## EHHADH – Peroxisomal bifunctional enzyme in Bos taurus

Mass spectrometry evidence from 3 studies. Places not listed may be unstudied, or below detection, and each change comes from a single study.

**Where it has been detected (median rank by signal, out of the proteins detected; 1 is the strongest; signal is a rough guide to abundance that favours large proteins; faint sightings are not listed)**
kidney	no. 12 of 5200 (1 study)
submandibular gland	no. 2100 of 3100 (1 study)

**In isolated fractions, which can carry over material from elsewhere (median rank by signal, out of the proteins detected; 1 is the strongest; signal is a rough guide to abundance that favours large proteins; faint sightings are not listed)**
liver, membranes	no. 100 of 1000 (1 study)